CL 16:1_16:1_18:1_18:2

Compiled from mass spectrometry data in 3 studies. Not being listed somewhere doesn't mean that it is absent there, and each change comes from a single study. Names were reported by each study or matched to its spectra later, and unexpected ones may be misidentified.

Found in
  Abram cells (Canis lupus familiaris): 1 study
  Angus cells (Canis lupus familiaris): 1 study
  Bliley cells (Canis lupus familiaris): 1 study
  C2 cells (Canis lupus familiaris): 1 study
  CML10C2 cells (Canis lupus familiaris): 1 study
  CML6M cells (Canis lupus familiaris): 1 study
  CMT12 cells (Canis lupus familiaris): 1 study
  CMT27 cells (Canis lupus familiaris): 1 study
  CTAC cells (Canis lupus familiaris): 1 study
  Cindy-HSA cells (Canis lupus familiaris): 1 study
  D17 cells (Canis lupus familiaris): 1 study
  DH82 cells (Canis lupus familiaris): 1 study
  Gracie cells (Canis lupus familiaris): 1 study
  HMPOS cells (Canis lupus familiaris): 1 study
  Jones cells (Canis lupus familiaris): 1 study
  Kinsey cells (Canis lupus familiaris): 1 study
  Moresco cells (Canis lupus familiaris): 1 study
  OS24 cells (Canis lupus familiaris): 1 study
  OSA8 cells (Canis lupus familiaris): 1 study
  PARKS cells (Canis lupus familiaris): 1 study
  SB cells (Canis lupus familiaris): 1 study
  STSA-1 cells (Canis lupus familiaris): 1 study
  Tyler1 cells (Canis lupus familiaris): 1 study
  Tyler2 cells (Canis lupus familiaris): 1 study
  optic tectum (Xenopus laevis): 1 study

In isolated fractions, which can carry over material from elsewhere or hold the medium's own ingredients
  skeletal muscle, mitochondria (Mus musculus): 1 study